## NEK1, Serine/threonine-protein kinase Nek1, Homo sapiens

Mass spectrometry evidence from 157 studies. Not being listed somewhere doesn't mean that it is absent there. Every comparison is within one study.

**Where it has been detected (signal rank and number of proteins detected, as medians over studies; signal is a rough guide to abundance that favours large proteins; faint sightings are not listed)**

- kidney tubular epithelial cells; #2600 of 9200 (1 study)
- HMC3 cells; #2500 of 8200 (1 study)
- decidua; #1300 of 1900 (1 study)
- 1BR3-hTERT cells; #2600 of 7400 (1 study)
- testis; #2300 of 5700 (1 study)
- Ishikawa cells; #2600 of 6800 (1 study)
- mesangial cells; #3000 of 6800 (1 study)
- fibroblasts; #3300 of 7300 (1 study)
- fibroblasts (Homo sapiens with Murine respirovirus); #3300 of 7300 (1 study)
- induced neurons; #3400 of 7800 (2 studies, 2100 to 4700)
- sperm; #3200 of 6800 (2 studies, 2400 to 4000)
- valve interstitial cells; #3500 of 7600 (1 study)
- coronary artery smooth muscle cells; #2500 of 4000 (1 study)
- ARPE-19 cells; #3700 of 8300 (1 study)
- JJN-3 cells; #3700 of 8400 (1 study)
- NB1 cells; #3700 of 8300 (2 studies, 1200 to 6300)
- KBM-7 cells; #3600 of 7500 (1 study)
- synovial membrane; #3600 of 7000 (1 study)
- A-498 cells; #3700 of 7400 (1 study)
- NCI-H929 cells; #4000 of 8500 (1 study)
- vertebra bone marrow; #3200 of 5400 (1 study)
- iPSC-derived astrocytes (Homo sapiens with JC polyomavirus); #3900 of 7600 (1 study)
- cerebral organoids; #3800 of 7200 (2 studies, 3700 to 3800)
- foreskin fibroblasts; #3800 of 7200 (1 study)
- renal proximal tubular epithelial cells (Homo sapiens with BK polyomavirus); #3900 of 7500 (1 study)
- OCI-Ly1 cells; #4000 of 7900 (1 study)
- D283 Med cells; #4400 of 9600 (1 study)
- renal proximal tubular epithelial cells; #4000 of 7500 (1 study)
- SK-MEL-28 cells; #4800 of 11000 (1 study)
- SK-N-BE(2) cells; #4000 of 7600 (1 study)
- fibroblasts (Homo sapiens with human cytomegalovirus); #3700 of 6600 (1 study)
- 2-cell embryo; #3600 of 6100 (1 study)
- LM2 cells; #4000 of 7400 (1 study)
- iPSC-derived retinal pigment epithelium; #4000 of 7600 (1 study)
- HEK293T cells; #4100 of 7800 (11 studies, middle half 3500 to 4800)
- 293T cells (Homo sapiens with Severe acute respiratory syndrome coronavirus 2); #4100 of 7600 (1 study)
- RC-K8 cells; #4100 of 7800 (1 study)
- 293T cells; #4100 of 7600 (1 study)
- HFFF-TERT fibroblasts (Homo sapiens with human cytomegalovirus); #3600 of 5800 (1 study)
- MM.1S cells; #4300 of 8300 (1 study)
- HFFF-TERT fibroblasts (Homo sapiens with Human betaherpesvirus 5); #4000 of 7000 (2 studies, 3900 to 4000)
- prefrontal cortex; #4400 of 8500 (1 study)
- blastocyst; #3600 of 5800 (1 study)
- HEK293 cells; #4400 of 8200 (8 studies, middle half 3600 to 4800)
- hTERT RPE-1 cells; #4300 of 7800 (2 studies, 3000 to 5500)
- aortic smooth muscle cells; #3500 of 5300 (1 study)
- cancer cell lines; #4200 of 7300 (1 study)
- synovial fibroblasts; #3800 of 6000 (1 study)
- K562 cells; #4300 of 7700 (5 studies, 1600 to 5000)
- germinal vesicle oocytes; #3900 of 6000 (1 study)
- embryoid bodies; #4200 of 7200 (1 study)
- T-ALL cells; #4400 of 7500 (1 study)
- mesenchymal stem cells; #4200 of 6900 (2 studies)
- Huh7 cells; #4900 of 9200 (2 studies)
- white matter; #4200 of 6900 (1 study)
- osteoblasts; #4300 of 7100 (1 study)
- 1321N1 cells; #5300 of 11000 (1 study)
- tumor; #4000 of 6200 (1 study)
- U2OS cells; #4800 of 8700 (1 study)
- Mast97 cells; #4800 of 8700 (1 study)
- bone marrow plasma cells; #4000 of 5900 (1 study)
- induced pluripotent stem cells; #4600 of 8000 (3 studies, 4500 to 4900)
- iPSC-derived astrocytes; #4300 of 6900 (3 studies, 4000 to 4700)
- medulloblastoma; #4700 of 8200 (1 study)
- Merkel cell carcinoma xenograft tumor (Homo sapiens with Mus musculus); #5400 of 11000 (1 study)
- MAST109 cells; #4900 of 8700 (1 study)
- medulloblastoma tumor; #4800 of 8300 (1 study)
- LPS141 cells; #4800 of 8200 (1 study)
- bone marrow mesenchymal stem cells; #4400 of 7100 (1 study)
- K029A cells; #4200 of 6300 (1 study)
- retinal pigment epithelium; #4500 of 7100 (1 study)
- NCI-H1975 cells; #4800 of 7900 (1 study)
- SK-MEL-2 cells; #4800 of 8000 (1 study)
- MOLT-4 cells; #4200 of 6100 (1 study)
- pericytes; #4400 of 6500 (1 study)
- Jurkat cells; #4800 of 7700 (5 studies, 1700 to 6100)
- urothelial cells; #4700 of 7500 (1 study)
- pericytes (Homo sapiens with Severe acute respiratory syndrome coronavirus 2); #4400 of 6500 (1 study)
- midbrain organoids; #4300 of 6300 (1 study)
- VCaP cells; #4600 of 7100 (1 study)
- embryonic stem cells; #5300 of 9300 (2 studies, 4500 to 6000)
- RKO cells; #4600 of 7000 (1 study)
- pericytes (Homo sapiens with Human immunodeficiency virus 1 with Severe acute respiratory syndrome coronavirus 2); #4500 of 6500 (1 study)
- KCNR cells; #5200 of 8700 (1 study)
- articular chondrocytes; #4700 of 7200 (1 study)
- SH-SY5Y cells; #5300 of 9000 (6 studies, 2400 to 5900)
- urothelial cells (Homo sapiens with BK polyomavirus); #4800 of 7500 (1 study)
- NALM-6 cells; #5100 of 8100 (1 study)
- Huh7 cells (Homo sapiens with Severe acute respiratory syndrome coronavirus 2); #4900 of 7600 (1 study)
- HFFF2 cells; #4600 of 6700 (1 study)
- IMR-90 cells; #4900 of 7500 (1 study)
- CD34+ hematopoietic stem/progenitor cells; #4800 of 7000 (1 study)
- osteosarcoma cells; #4900 of 7100 (1 study)
- giant cell tumor of bone cells; #4900 of 7000 (1 study)
- SEM cells; #5300 of 8100 (1 study)
- BE(2)-C cells; #5100 of 7400 (1 study)
- HT-1080 cells; #5700 of 8900 (1 study)
- MDA-MB-231 cells; #6000 of 9300 (3 studies, 3000 to 6200)
- iPSC-derived dopaminergic neurons; #5800 of 8800 (1 study)
- PC-3 cells; #5900 of 9000 (1 study)
- Flp-In T-REx 293 cells; #5700 of 8300 (1 study)
- HCT116 cells; #5900 of 9000 (3 studies, 4600 to 6200)
- OPM-2 cells; #5700 of 8100 (1 study)
- lymphoma cell lines; #6400 of 9100 (1 study)
- MDA-MB-468 cells; #6900 of 11000 (1 study)
- LS180 cells; #7100 of 11000 (1 study)

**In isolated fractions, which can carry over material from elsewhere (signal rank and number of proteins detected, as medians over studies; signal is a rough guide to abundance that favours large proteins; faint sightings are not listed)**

- KE-37 cells, centrosomes; #660 of 3000 (1 study)

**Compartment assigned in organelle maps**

- nucleus; U2OS cells, CFBE41o- cells
- cytosol; NCI-H1975 cells, NCI-H727 cells, SGBS adipocytes
- cytosol, including cytoskeleton; HCC827 cells, MCF7 cells, NCI-H322 cells

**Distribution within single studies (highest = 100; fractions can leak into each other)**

- MDA-MB-157 cells 100, BT-20 cells 98, HCC1419 cells 88, HCC38 cells 85, down to MCF7 cells 57
- MOLT-4 cells 100, MOLT-3 cells 83, CCRF-SB cells 81, RPMI-8402 cells 80, down to SUP-B15 cells 36
- SK-N-AS cells 100, Jurkat cells 59, HEK293T cells 49, CAL-33 cells 39
- HEK293T cells 100, RPE1 cells 86, HCT116 cells 46, U2OS cells 33

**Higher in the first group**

- human ASC/TERT1 adipose-derived mesenchymal stem cells carrying a control shRNA vector | osteogenic induction for 14 days vs growth medium (day 0), control shRNA cells | 1.7-fold (n=3)
- embryoid bodies differentiated from human H9 embryonic stem cells vs human H9 embryonic stem cells | embryoid body differentiation vs undifferentiated stem cells | 1.4-fold (n=3)
- H9 human embryonic stem cells differentiating into induced neurons by NGN2 induction | day 2 vs day 0 of neuronal differentiation | 1.3-fold (n=2)
- H9 human embryonic stem cells differentiating into induced neurons by NGN2 induction | day 4 vs day 0 of neuronal differentiation | 1.5-fold (n=2)
- H9 human embryonic stem cells differentiating into induced neurons by NGN2 induction | day 6 vs day 0 of neuronal differentiation | 1.7-fold (n=2)
- H9 human embryonic stem cells differentiating into induced neurons by NGN2 induction | day 8 vs day 0 of neuronal differentiation | 2-fold (n=2); this study has 2 more such comparisons
- human iPSC-derived cells carrying doxycycline-inducible NGN2, cultured feeder-free | day 7 of neuronal induction vs undifferentiated iPSCs | 2.2-fold (n=3)
- human iPSC-derived cells carrying doxycycline-inducible NGN2, cultured feeder-free | day 14 of neuronal induction vs undifferentiated iPSCs | 2.3-fold (n=3)
- human KOLF2.1J iPSCs differentiated into neurons in culture | day 14 of neuronal differentiation vs undifferentiated iPSCs | 1.6-fold (n=5)
- human KOLF2.1J iPSCs differentiated into neurons in culture | day 21 of neuronal differentiation vs undifferentiated iPSCs | 1.6-fold (n=5)
- human KOLF2.1J iPSCs differentiated into neurons in culture | day 28 of neuronal differentiation vs undifferentiated iPSCs | 1.6-fold (n=5)
- human K029A melanoma cells | chronic BRAF-inhibitor resistant vs parental, both DMSO-treated | 1.5-fold (n=3)
- lysosomes isolated by Lyso-IP from human K562 CRISPRi cells (total lysosomal extract) | ATP6V1E1 knockdown vs non-targeting control | 1.6-fold (n=3)
- human ReNcell neural stem cells differentiated into neurons | day 3 vs day 0 of neuronal induction, 2D culture | 1.6-fold (n=2)
- human ReNcell neural stem cells differentiated into neurons | day 8 vs day 0 of neuronal induction, 2D culture | 2-fold (n=2)
- human ReNcell neural stem cells differentiated into neurons | day 18 vs day 0 of neuronal induction, 2D culture | 1.7-fold (n=2)
- human ReNcell neural stem cells differentiated into neurons | day 3 vs day 0 of neuronal induction, 3D culture | 1.6-fold (n=2)
- human ReNcell neural stem cells differentiated into neurons | day 8 vs day 0 of neuronal induction, 3D culture | 1.7-fold (n=2)
- human pluripotent stem cells differentiating into cerebral organoids | 8 days vs 0 min of differentiation | 1.5-fold (n=4)

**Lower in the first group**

- human A1847 ovarian cancer cells | thalidomide-degrader-resistant vs parental | quantified only in parental (n=4)
- primary B cells isolated from human peripheral blood and cultured | EBV infection (2 days) vs uninfected | 1.3-fold (n=3)
- human HCT-116 colon cancer cells | CB039 (24 h) vs DMSO | 3.3-fold (n=4)
- human HEK293T cells | MG132 vs DMSO in complete medium | 1.7-fold (n=4)
- human HEK293T cells | MG132 vs DMSO in cysteine-free medium | 2.1-fold (n=4)
- human induced pluripotent stem cells 201B7 vs human dermal fibroblasts HDF1388 in culture | iPSC 201B7 vs parental dermal fibroblasts | 2.6-fold (n=3)
- human Ff-I01 iPSCs differentiated into hepatocyte-like cells in 2D culture | day 17 of differentiation vs day 0 iPSCs | 5.6-fold (n=2)
- human Ff-I01 iPSCs differentiated into hepatocyte-like cells in 2D culture | day 21 of differentiation vs day 0 iPSCs | 3.5-fold (n=3)
- human KGN granulosa tumor cells | PUM2 siRNA vs non-targeting siRNA | 1.6-fold (n=3)
- human MCF7 breast cancer cells | long-term estrogen-deprived (LTED) vs parental, both serum-starved and unstimulated | 2.2-fold (n=3)
- human MCF7 breast cancer cells | tamoxifen-resistant (TAMR) vs parental, both serum-starved and unstimulated | 1.7-fold (n=3)
- human PSN1 pancreatic cancer cells | JNJ-64619178 plus indisulam (96 h) vs DMSO | 2.3-fold (n=8)
- human SEM B-cell acute lymphoblastic leukemia cells carrying an auxin-inducible degron on CTCF | CTCF degradation by IAA (24 h) vs untreated | 1.3-fold (n=3)
- human SEM B-cell acute lymphoblastic leukemia cells carrying an auxin-inducible degron on CTCF | CTCF degradation by IAA (48 h) vs untreated | 1.6-fold (n=3)

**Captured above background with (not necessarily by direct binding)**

- streptavidin pull-downs of biotinylated proteins from human HAP1 cells | TurboID-PARP7 pull-down vs parental cells without TurboID | quantified only in TurboID-PARP7 (n=3)
- anti-IGF2BP3 or control IgG immunoprecipitates from human HCT116 cells | anti-IGF2BP3 pull-down vs control IgG, DMSO vehicle | 47-fold (n=3)
- anti-IGF2BP3 or control IgG immunoprecipitates from human HCT116 cells | anti-IGF2BP3 pull-down vs control IgG, tunicamycin | 33-fold (n=3)
- anti-IGF2BP3 or control IgG immunoprecipitates from human HCT116 cells | anti-IGF2BP3 pull-down with RNase wash vs control IgG, DMSO vehicle | 81-fold (n=3)
- streptavidin pull-downs of biotinylated proteins from human HEK293 Flp-In T-REx cells expressing FLAG-TurboID constructs | RNPS1 C-terminal deletion-TurboID vs NLS-TurboID control | quantified only in RNPS1 DelC (n=4)
- streptavidin pull-downs of biotinylated proteins from human HEK293 Flp-In T-REx cells expressing FLAG-TurboID constructs | RNPS1 RRM-TurboID vs NLS-TurboID control | quantified only in RNPS1 RRM (n=4)
- XO44 probe pull-downs from human HEK293T cells | XO44 probe pull-down vs no-probe control | 3.1-fold (n=2)
- BioID streptavidin pull-downs from human HEK293T cells | TRMT112-BirA* pull-down vs eGFP-BirA* | 2.8-fold (n=5)
- streptavidin pull-downs of biotinylated proteins from human HEK293T cells transiently expressing APEX2 fusion proteins | GPER1-APEX2 proximity labelling vs APEX2-NES control | 2.7-fold (n=3)
- anti-HA pull-downs from human HepG2-NTCP cells transfected with empty vector or HA-tagged hepatitis B virus core protein | HBc-HA pull-down vs empty vector control pull-down | quantified only in HBc-HA (n=3)
- probe-labelled proteins enriched by NeutrAvidin pull-down from human Jurkat cells | probe XO44 (2 µM, 1 h) vs DMSO | 8.4-fold (n=3)
- probe-labelled proteins enriched by NeutrAvidin pull-down from human Jurkat cells | probe 5c (2 µM, 1 h) vs DMSO | 5.5-fold (n=3)
- streptavidin pull-downs of biotinylated proteins from human Jurkat T cells | Kv1.3-TurboID fusion pull-down vs non-TurboID control pull-down | quantified only in Kv1.3-TurboID (n=3)
- streptavidin pull-downs of biotinylated proteins from human MRC-5/hTERT lung fibroblasts expressing TurboID fusions | IFNAR2-TurboID vs Lyn11-GFP-TurboID, no IFN-α2 | quantified only in IFNAR2 0 min (n=3)
- streptavidin pull-downs of biotinylated proteins from human MRC-5/hTERT lung fibroblasts expressing TurboID fusions | IFNAR2-TurboID vs Lyn11-GFP-TurboID, both with IFN-α2 for 20 min | quantified only in IFNAR2 20 min (n=3)
- streptavidin pull-downs of biotinylated proteins from human MRC-5/hTERT lung fibroblasts expressing TurboID fusions | IFNAR2-TurboID vs Lyn11-GFP-TurboID, both with IFN-α2 for 60 min | quantified only in IFNAR2 60 min (n=3)
- XO44 probe pull-downs from human MV4-11 cells | 1 µM XO44 probe vs no probe (DMSO only) | quantified only in Probe only (n=2)
- streptavidin pull-downs from human NB4 promyelocytic leukemia cells differentiated with ATRA for 7 days | BirA-KINDLIN3 vs wild type, both with biotin | quantified only in BirA-KINDLIN3 + biotin (n=3)
- streptavidin pull-downs of biotinylated proteins from human RKO cells expressing TurboID-TRIM52 vs streptavidin pull-downs of biotinylated proteins from human RKO cells expressing TurboID-EGFP | TurboID-TRIM52 pull-down vs TurboID-EGFP pull-down, both untreated | 8.1-fold (n=3)
- streptavidin pull-downs of biotinylated proteins from human RKO cells expressing TurboID-TRIM52 vs streptavidin pull-downs of biotinylated proteins from human RKO cells expressing TurboID-EGFP | TurboID-TRIM52 pull-down vs TurboID-EGFP pull-down, both with epoxomicin | 2.8-fold (n=3)
- streptavidin pull-downs of biotinylated proteins from human RPE1 cells stably expressing mCherry-p62 | miniTurbo-mCherry-p62 proximity labelling vs mCherry-p62 without miniTurbo | 3.4-fold (n=4)

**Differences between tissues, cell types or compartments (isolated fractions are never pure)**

- Homo sapiens CD4+ T cells | nucleus vs cytosol, resting cells | 1.9-fold lower (n=3)
- Homo sapiens CD4+ T cells | membrane/organelle fraction vs cytosol, resting cells | 2-fold lower (n=3)
- laser-microdissected epithelial cells from human fallopian tube lesions and high-grade serous carcinoma | FOXJ1-positive vs FOXJ1-negative epithelium | 1.8-fold higher (n=25)
- Homo sapiens | fibroblasts vs iPSCs | 1.5-fold higher (n=3)

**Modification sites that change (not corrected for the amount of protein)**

- S1052 phosphorylation (Q96PY6): human NCI-H358 lung cancer cells | MRTX1257 (24 h) vs DMSO | 1.3-fold higher (n=4)
- S1052 phosphorylation (Q96PY6): human MIA PaCa-2 pancreatic cancer cells | MRTX1257 (24 h) vs DMSO | 1.4-fold higher (n=4)
- S1052 phosphorylation (Q96PY6): human OVCAR5 ovarian cancer cells | cisplatin for 24 h vs untreated, V5-CT45 cells | 1.7-fold lower (n=4)
- S1126 phosphorylation (Q96PY6): human 59M ovarian cancer cells | CT45 siRNA vs control siRNA, untreated | 1.7-fold lower (n=4)
- S299 phosphorylation (Q96PY6): human cardiac myocytes (HCM) in culture | 10% serum (10 min) vs untreated | 2-fold higher (n=4)
- S299 phosphorylation (Q96PY6): human ML-1 cells | 10% serum (10 min) vs untreated | 5.4-fold higher (n=4)
- S383 phosphorylation (Q96PY6): human cardiac myocytes (HCM) in culture | 10% serum (10 min) vs untreated | 52-fold lower (n=4)
- S414 phosphorylation (Q96PY6): human BT-474 cells | 10% serum (10 min) vs untreated | 15-fold lower (n=4)
- S418 phosphorylation (Q96PY6): human MIA PaCa-2 cells | 10% serum (10 min) vs untreated | 6.6-fold lower (n=4)
- S418 phosphorylation (Q96PY6): human ML-1 cells | 10% serum (10 min) vs untreated | 28-fold lower (n=4)
- S428 phosphorylation (Q96PY6): human cardiac myocytes (HCM) in culture | 10% serum (10 min) vs untreated | 1.8-fold lower (n=4)
- S435 phosphorylation (Q96PY6): human DLD-1 cells | 10% serum (10 min) vs untreated | 11-fold lower (n=4)
- S436 phosphorylation (Q96PY6): human BT-474 cells | 10% serum (10 min) vs untreated | 22-fold lower (n=4)
- S436 phosphorylation (Q96PY6): human cardiac myocytes (HCM) in culture | 10% serum (10 min) vs untreated | 1.9-fold lower (n=4)
- S436 phosphorylation (Q96PY6): human DLD-1 cells | 10% serum (10 min) vs untreated | 8.8-fold lower (n=4)
- S436 phosphorylation (Q96PY6): human ML-1 cells | 10% serum (10 min) vs untreated | 10-fold lower (n=4)
- S436 phosphorylation (Q96PY6): human RPE1 epithelial cells | DYRK1B-SFB overexpression (doxycycline, 36 h) vs DYRK1B control line | 1.5-fold higher (n=2)
- S653 phosphorylation (Q96PY6): human cardiac myocytes (HCM) in culture | 10% serum (10 min) vs untreated | 1.6-fold higher (n=4)
- S664 phosphorylation (Q96PY6): human foreskin fibroblast HFF-1 cells | monkeypox virus infection (24 h) vs mock | quantified only in MPXV 24 h (n=5)
- S664 phosphorylation (Q96PY6): human RPE1 epithelial cells | DYRK1B-SFB overexpression (doxycycline, 36 h) vs DYRK1B control line | 2.1-fold lower (n=2)
- S675 phosphorylation (Q96PY6): human RPE1 epithelial cells | DYRK1B-SFB overexpression (doxycycline, 36 h) vs DYRK1B control line | 3.3-fold higher (n=2)
- S810 phosphorylation (Q96PY6): human retinal pigment epithelial cells | USP7 inhibitor (4 h) vs untreated | 1.7-fold higher (n=2)
- S810 phosphorylation (Q96PY6): human retinal pigment epithelial cells | okadaic acid vs untreated | 2.7-fold higher (n=3)
- S837 phosphorylation (Q96PY6): differentiated human SGBS adipocytes at day 12 | 2 µM rosiglitazone vs solvent control | quantified only in solvent (n=4)
- S837 phosphorylation (Q96PY6): differentiated human SGBS adipocytes at day 12 vs human SGBS preadipocytes | differentiated adipocytes (solvent) vs preadipocytes | quantified only in solvent (n=4)
- S837 phosphorylation (Q96PY6): human pluripotent stem cells differentiating into cerebral organoids | 8 days vs 0 min of differentiation | 1.9-fold higher (n=4)
- S857 phosphorylation (Q96PY6): human cardiac myocytes (HCM) in culture | 10% serum (10 min) vs untreated | 14-fold lower (n=4)
- S868 phosphorylation (Q96PY6): human HCT116 cells | Salmonella infection (2 h) vs uninfected | 1.6-fold higher (n=3)
- S868 phosphorylation (Q96PY6): human skin-derived mast cells cultured from skin | SCF (8 min) vs untreated | 5.7-fold higher (n=3)
- S868 phosphorylation (Q96PY6): human skin-derived mast cells cultured from skin | SCF (30 min) vs untreated | 8-fold higher (n=3)
- S868 phosphorylation (Q96PY6): human skin-derived mast cells cultured from foreskin tissue | SCF (8 min) vs untreated | 5.7-fold higher (n=3)
- S868 phosphorylation (Q96PY6): human skin-derived mast cells cultured from foreskin tissue | SCF (30 min) vs untreated | 8-fold higher (n=3)
- S881 phosphorylation (Q96PY6): human PANC-1 pancreatic carcinoma cells | vvDD-IL2 vaccinia virus infection vs mock | 1.6-fold lower (n=4)
- S881 phosphorylation (Q96PY6): human RPE-1 retinal pigment epithelial cells | DYRK1A(WT)-SFB overexpression vs parental | 1.8-fold lower (n=4)
- S881 phosphorylation (Q96PY6): human RPE-1 retinal pigment epithelial cells | kinase-dead DYRK1A(K188R)-SFB vs wild-type DYRK1A-SFB overexpression | 1.9-fold higher (n=4)
- T344 phosphorylation (Q96PY6): human BL-2 Burkitt lymphoma cells | 30 min anti-IgM stimulation vs unstimulated, both with DMSO solvent | 1.9-fold lower (n=2)
- T344 phosphorylation (Q96PY6): human pluripotent stem cells differentiating into cerebral organoids | 4 days vs 0 min of differentiation | 1.4-fold lower (n=4)
- T661 phosphorylation (Q96PY6): human HaCaT cells | 10% serum (10 min) vs untreated | 11-fold lower (n=4)